Proteins from mouse sciatic nerve axoplasm captured by a nucleolin GAR-domain (RGG) peptide

Nucleolin is an abundant RNA-binding protein whose glycine/arginine-rich (GAR) C-terminal domain carries repeated arginine-glycine-glycine (RGG) motifs that mediate protein and RNA interactions. A biotinylated 15-residue peptide from this domain, containing three RGG repeats, was immobilised on streptavidin beads and incubated with axoplasm extracted from ground mouse sciatic nerves. Proteins bound to it were compared with those bound to a matched control peptide.

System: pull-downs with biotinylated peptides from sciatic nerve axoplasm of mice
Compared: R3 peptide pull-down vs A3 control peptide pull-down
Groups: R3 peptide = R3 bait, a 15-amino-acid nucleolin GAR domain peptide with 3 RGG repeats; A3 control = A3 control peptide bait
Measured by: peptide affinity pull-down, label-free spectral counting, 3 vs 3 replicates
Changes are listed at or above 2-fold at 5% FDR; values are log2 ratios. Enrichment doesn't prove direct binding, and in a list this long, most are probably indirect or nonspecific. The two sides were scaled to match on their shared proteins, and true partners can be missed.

Of 1811 proteins compared, 208 were enriched.

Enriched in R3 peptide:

| Gene | Name | Log2 ratio | Same direction in |
| --- | --- | --- | --- |
| Dctn1 | Dynactin subunit 1 | +5.6 | 3/3 |
| Kif13b | Protein Kif13b | +5.0 | 3/3 |
| Psmd2 | Putative uncharacterized protein | +4.6 | 3/3 |
| Copa | Putative uncharacterized protein | +4.4 | 3/3 |
| Eprs1 | Bifunctional glutamate/proline--tRNA ligase | +4.4 | 3/3 |
| Kank4 | KN motif and ankyrin repeat domain-containing protein 4 | +4.3 | 3/3 |
| Cad | Multifunctional protein CAD | +4.3 | 3/3 |
| Aldh1l1 | Cytosolic 10-formyltetrahydrofolate dehydrogenase | +4.3 | 3/3 |
| Dctn2 | Dynactin 2 | +4.1 | 3/3 |
| Psmc2 | 26S proteasome regulatory subunit 7 | +4.1 | 3/3 |
| Copb2 | Coatomer subunit beta' | +4.0 | 3/3 |
| Myh14 | Myosin-14 | +4.0 | 3/3 |
| Ctnnb1 | Catenin beta-1 | +3.8 | 3/3 |
| Osbpl3 | Oxysterol-binding protein | +3.8 | 3/3 |
| Vps35 | Putative uncharacterized protein | +3.8 | 3/3 |
| Psmd12 | Putative uncharacterized protein | +3.8 | 3/3 |
| Git1 | ARF GTPase-activating protein GIT1 | +3.7 | 3/3 |
| Psmc4 | 26S proteasome regulatory subunit 6B | +3.6 | 3/3 |
| Arcn1 | Coatomer subunit delta | +3.6 | 3/3 |
| Brcc3 | Lys-63-specific deubiquitinase BRCC36 | +3.6 | 3/3 |
| Usp15 | Ubiquitin carboxyl-terminal hydrolase 15 | +3.6 | 3/3 |
| Ctnna1 | Catenin alpha-1 | +3.5 | 3/3 |
| Myh10 | Myosin-10 | +3.5 | 3/3 |
| Flii | Protein flightless-1 homolog | +3.4 | 3/3 |
| Kif21a | Putative uncharacterized protein | +3.4 | 3/3 |
| Ddx1 | ATP-dependent RNA helicase DDX1 | +3.4 | 3/3 |
| Dync1li2 | Cytoplasmic dynein 1 light intermediate chain 2 | +3.4 | 3/3 |
| Ctnna3 | Catenin alpha-3 | +3.4 | 3/3 |
| Rab3gap1 | Rab3 GTPase-activating protein catalytic subunit | +3.4 | 3/3 |
| Sptbn2 | Putative uncharacterized protein | +3.3 | 3/3 |
| Copb1 | Coatomer subunit beta | +3.3 | 3/3 |
| Pex5 | Peroxisomal targeting signal 1 receptor | +3.3 | 3/3 |
| Actn2 | Alpha-actinin-2 | +3.3 | 3/3 |
| Copg2 | Coatomer subunit gamma-2 | +3.3 | 3/3 |
| Mapk8ip3 | Mitogen-activated protein kinase 8 interacting protein 3, isoform CRA_a | +3.3 | 3/3 |
| Klc2 | Kinesin light chain 2 | +3.2 | 3/3 |
| Actr1a | Alpha-centractin | +3.2 | 3/3 |
| Csde1 | Putative uncharacterized protein | +3.1 | 3/3 |
| Gys1 | Glycogen [starch] synthase, muscle | +3.0 | 3/3 |
| Limch1 | LIM and calponin homology domains-containing protein 1 | +2.9 | 3/3 |
| Col14a1 | Collagen alpha-1(XIV) chain | +2.9 | 3/3 |
| Dync1i2 | Cytoplasmic dynein 1 intermediate chain 2 | +2.9 | 3/3 |
| Map1a | Microtubule-associated protein 1A | +2.9 | 3/3 |
| Znrd2 | Protein ZNRD2 | +2.9 | 3/3 |
| Vcp | Transitional endoplasmic reticulum ATPase | +2.6 | 3/3 |
| Camk2g | Putative uncharacterized protein | +2.3 | 3/3 |
| Gsn | Gelsolin | +2.2 | 3/3 |
| Arhgef10 | Rho guanine nucleotide exchange factor 10 | +2.2 | 3/3 |
| Hspa5 | Endoplasmic reticulum chaperone BiP | +1.8 | 3/3 |
| Hsp90b1 | Endoplasmin | +1.8 | 3/3 |

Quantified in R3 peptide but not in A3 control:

| Gene name | Name | Replicates detected |
| --- | --- | --- |
| Nes | Nestin | 3/3 |
| Birc6 | Dual E2 ubiquitin-conjugating enzyme/E3 ubiquitin-protein ligase BIRC6 | 3/3 |
| Sptb | Spectrin beta 1 | 3/3 |
| Psmd1 | 26S proteasome non-ATPase regulatory subunit 1 | 3/3 |
| Map3k4 | Mitogen-activated protein kinase kinase kinase 4 | 3/3 |
| Tnks1bp1 | 182 kDa tankyrase-1-binding protein | 3/3 |
| Zzef1 | Zinc finger ZZ-type and EF-hand domain-containing protein 1 | 3/3 |
| Strn | Striatin | 3/3 |
| Strn3 | Striatin-3 | 3/3 |
| Hectd1 | E3 ubiquitin-protein ligase HECTD1 | 3/3 |
| Nek9 | MKIAA1995 protein | 3/3 |
| Strip1 | Striatin-interacting protein 1 | 3/3 |
| Htt | Huntingtin | 3/3 |
| Psmc5 | 26S proteasome regulatory subunit 8 | 3/3 |
| Eml1 | Echinoderm microtubule-associated protein-like 1 | 3/3 |
| Ank2 | Ankyrin-2 | 3/3 |
| Rars1 | Arginine--tRNA ligase, cytoplasmic | 3/3 |
| Rnf14 | E3 ubiquitin-protein ligase RNF14 | 3/3 |
| Ppp6r3 | Serine/threonine-protein phosphatase 6 regulatory subunit 3 | 3/3 |
| Rab3gap2 | Rab3 GTPase-activating protein non-catalytic subunit | 3/3 |
| Cspg4 | Chondroitin sulfate proteoglycan 4 | 3/3 |
| Psmd11 | MCG19050, isoform CRA_d | 3/3 |
| Dync1i1 | Cytoplasmic dynein 1 intermediate chain 1 | 3/3 |
| Nfkb1 | Nuclear factor NF-kappa-B p105 subunit | 3/3 |
| Gapvd1 | GTPase-activating protein and VPS9 domain-containing protein 1 | 3/3 |
| Psmc1 | 26S proteasome regulatory subunit 4 | 3/3 |
| Dctn4 | Putative uncharacterized protein | 3/3 |
| Dst | Dystonin | 3/3 |
| Avil | Advillin | 3/3 |
| Myo18a | Unconventional myosin-XVIIIa | 3/3 |
| Huwe1 | E3 ubiquitin-protein ligase HUWE1 | 3/3 |
| Actr10 | Actin-related protein 10 | 3/3 |
| Usp24 | Ubiquitin carboxyl-terminal hydrolase 24 | 3/3 |
| Iars1 | Isoleucine--tRNA ligase, cytoplasmic | 3/3 |
| Psmd3 | 26S proteasome non-ATPase regulatory subunit 3 | 3/3 |
| Lars | Leucyl-tRNA synthetase | 3/3 |
| Nek1 | Serine/threonine-protein kinase Nek1 | 3/3 |
| Kpna4 | Importin subunit alpha-3 | 3/3 |
| Nckap1 | Nck-associated protein 1 | 3/3 |
| Prune2 | Protein prune homolog 2 | 3/3 |
| Kpna3 | Importin subunit alpha-4 | 3/3 |
| Myo6 | Unconventional myosin-VI | 3/3 |
| Mob4 | Putative uncharacterized protein | 3/3 |
| Kif3b | Kinesin family member 3B | 3/3 |
| Qars1 | Glutamine--tRNA ligase | 3/3 |
| Mms19 | MMS19 nucleotide excision repair protein homolog | 3/3 |
| Stk24 | Mammalian sterile twenty 3 kinase | 3/3 |
| Fsd1l | FSD1-like protein | 3/3 |
| Babam1 | BRISC and BRCA1-A complex member 1 | 3/3 |
| Stip1 | Putative uncharacterized protein | 3/3 |
| Heatr5b | HEAT repeat-containing protein 5B | 3/3 |
| Zc2hc1a | Zinc finger C2HC domain-containing protein 1A | 3/3 |
| Gphn | Gephyrin | 3/3 |
| Srgap3 | SLIT-ROBO Rho GTPase-activating protein 3 | 3/3 |
| Psmd13 | 26S proteasome non-ATPase regulatory subunit 13 | 3/3 |
| Dbnl | Drebrin-like protein | 3/3 |
| Washc2 | WASH complex subunit 2 | 3/3 |
| Mars1 | Methionine--tRNA ligase, cytoplasmic | 3/3 |
| Aimp1 | Aminoacyl tRNA synthase complex-interacting multifunctional protein 1 | 3/3 |
| Babam2 | BRISC and BRCA1-A complex member 2 | 3/3 |
| Nmi | N-myc-interactor | 3/3 |
| Hectd3 | E3 ubiquitin-protein ligase HECTD3 | 3/3 |
| Usp47 | Ubiquitin carboxyl-terminal hydrolase 47 | 3/3 |
| Psmd6 | 26S proteasome non-ATPase regulatory subunit 6 | 3/3 |
| Kif13a | Kinesin-like protein KIF13A | 3/3 |
| D10Wsu52e | tRNA-splicing ligase RtcB homolog | 3/3 |
| Rela | Transcription factor p65 | 3/3 |
| Nfkb2 | Putative uncharacterized protein | 3/3 |
| Cask | Cask protein | 3/3 |
| Strn4 | Striatin-4 | 3/3 |
| Heatr5a | HEAT repeat-containing protein 5A | 3/3 |
| Aebp1 | Adipocyte enhancer-binding protein 1 | 3/3 |
| Psmc6 | 26S proteasome regulatory subunit 10B | 3/3 |
| Sash1 | SAM and SH3 domain-containing protein 1 | 3/3 |
| Ddb1 | DNA damage-binding protein 1 | 3/3 |
| Ubr3 | E3 ubiquitin-protein ligase UBR3 | 3/3 |
| Capza2 | F-actin-capping protein subunit alpha-2 | 3/3 |
| Cttnbp2nl | CTTNBP2 N-terminal-like protein | 3/3 |
| Strap | Serine-threonine kinase receptor-associated protein | 3/3 |
| Tmod1 | Tropomodulin-1 | 3/3 |
| FAM120A | Constitutive coactivator of PPAR-gamma-like protein 1 | 3/3 |
| Washc5 | WASH complex subunit 5 | 3/3 |
| Arih1 | E3 ubiquitin-protein ligase ARIH1 | 3/3 |
| Dclk1 | Serine/threonine-protein kinase DCLK1 | 3/3 |
| Usp25 | Ubiquitin carboxyl-terminal hydrolase 25 | 3/3 |
| Psmb5 | Proteasome subunit beta type-5 | 3/3 |
| Prmt5 | Protein arginine N-methyltransferase 5 | 3/3 |
| Faf1 | FAS-associated factor 1 | 3/3 |
| Pabpc1 | Polyadenylate-binding protein 1 | 3/3 |
| Dmxl2 | DmX-like protein 2 | 3/3 |
| Cope | Coatomer subunit epsilon | 3/3 |
| Spag9 | C-Jun-amino-terminal kinase-interacting protein 4 | 3/3 |
| Ankfy1 | Rabankyrin-5 | 3/3 |
| Erc1 | ELKS/Rab6-interacting/CAST family member 1 | 3/3 |
| Psmd14 | 26S proteasome non-ATPase regulatory subunit 14 | 3/3 |
| Mapre1 | Microtubule-associated protein, RP/EB family, member 1 | 3/3 |
| Aspscr1 | Tether containing UBX domain for GLUT4 | 3/3 |
| Abraxas2 | BRISC complex subunit Abraxas 2 | 3/3 |
| Aftph | Aftiphilin | 3/3 |
| Hdac6 | Putative uncharacterized protein | 3/3 |
| Sec24b | Protein Sec24b | 3/3 |
| Vcpip1 | MKIAA1850 protein | 3/3 |
| Psma1 | Proteasome subunit alpha type | 3/3 |
| Kifap3 | Kinesin-associated protein 3 | 3/3 |
| Ank3 | Ankyrin 3, epithelial, isoform CRA_l | 3/3 |
| Vps26a | Vacuolar protein sorting-associated protein 26A | 3/3 |
| Sh3gl1 | SH3-domain GRB2-like 1 | 3/3 |
| Atg2b | Autophagy-related protein 2 homolog B | 3/3 |
| Ppm1e | Protein phosphatase 1E | 3/3 |
| Ctps2 | CTP synthase 2 | 3/3 |
| Cops5 | COP9 signalosome complex subunit 5 | 3/3 |
| Ifi35 | Interferon-induced 35 kDa protein homolog | 3/3 |
| Psmb4 | Proteasome subunit beta type-4 | 3/3 |
| Fkbp15 | FK506-binding protein 15 | 3/3 |
| Hspd1 | 60 kDa heat shock protein, mitochondrial | 3/3 |
| Ppp1cb | Serine/threonine-protein phosphatase PP1-beta catalytic subunit | 3/3 |
| Lrrfip1 | Leucine-rich repeat flightless-interacting protein 1 | 3/3 |
| Kif3a | Kinesin-like protein KIF3A | 3/3 |
| Ppfia3 | Liprin-alpha-3 | 3/3 |
| Dnaja2 | DnaJ homolog subfamily A member 2 | 3/3 |
| Cct7 | T-complex protein 1 subunit eta | 3/3 |
| Psmb1 | Proteasome subunit beta type-1 | 3/3 |
| Ltbp4 | Latent-transforming growth factor beta-binding protein 4 | 3/3 |
| Pik3r4 | Phosphoinositide 3-kinase regulatory subunit 4 | 3/3 |
| Kpna6 | Importin subunit alpha-7 | 3/3 |
| Calcoco1 | Calcium-binding and coiled-coil domain-containing protein 1 | 3/3 |
| Dynlrb1 | Dynein light chain roadblock-type 1 | 3/3 |
| Eml3 | Echinoderm microtubule-associated protein-like 3 | 3/3 |
| Ctnnd1 | Catenin delta-1 | 3/3 |
| Necab1 | N-terminal EF-hand calcium-binding protein 1 | 3/3 |
| Aimp2 | Aminoacyl tRNA synthase complex-interacting multifunctional protein 2 | 3/3 |
| Mprip | Myosin phosphatase Rho-interacting protein | 3/3 |
| Uggt1 | UDP-glucose:glycoprotein glucosyltransferase 1 | 3/3 |
| Capza1 | Putative uncharacterized protein | 3/3 |
| Psmb2 | Proteasome subunit beta type-2 | 3/3 |
| Hnrnpr | Heterogeneous nuclear ribonucleoprotein Q | 3/3 |
| Kif1c | Kinesin-like protein KIF1C | 3/3 |
| Ube4b | Ubiquitination factor E4B, UFD2 homolog (S. cerevisiae) | 3/3 |
| Nol3 | Apoptosis repressor interacting with CARD | 3/3 |
| Cops6 | COP9 signalosome complex subunit 6 | 3/3 |
| Pdcd2 | Programmed cell death protein 2 | 3/3 |
| Kpna1 | Importin subunit alpha-5 | 3/3 |
| Psma4 | Proteasome subunit alpha type-4 | 3/3 |
| Usp7 | Ubiquitin carboxyl-terminal hydrolase 7 | 3/3 |
| Ppp6c | Serine/threonine-protein phosphatase 6 catalytic subunit | 3/3 |
| Ppp1cc | Serine/threonine-protein phosphatase PP1-gamma catalytic subunit | 3/3 |
| Cdc42bpa | Serine/threonine-protein kinase MRCK alpha | 3/3 |
| Psmd7 | 26S proteasome non-ATPase regulatory subunit 7 | 3/3 |
| Fam98b | Protein FAM98B | 3/3 |
| Apba1 | Putative uncharacterized protein | 3/3 |
| Ppp1ca | Serine/threonine-protein phosphatase PP1-alpha catalytic subunit | 3/3 |
| Lpin1 | Putative uncharacterized protein | 3/3 |
| Filip1 | Filamin-A-interacting protein 1 | 3/3 |
| Lamb2 | Laminin subunit beta-2 | 3/3 |
| Ppp1r9a | Putative uncharacterized protein | 3/3 |
| Vps51 | Vacuolar protein sorting-associated protein 51 homolog | 3/3 |
| Myoc | Myocilin | 3/3 |
| Abi1 | Putative uncharacterized protein | 3/3 |

Dynactin subunits (Dctn1, Dctn2), a cytoplasmic dynein light intermediate chain and the kinesins Kif13b and Kif21a are strongly enriched on the RGG peptide, which points to microtubule motor machinery. Coatomer subunits (Copa, Copb2, Arcn1) and several 26S proteasome regulatory subunits are also prominent. The axoplasm is a crude extract of whole nerve, so proteins from Schwann cells and connective tissue, such as collagen XIV, can be captured as well.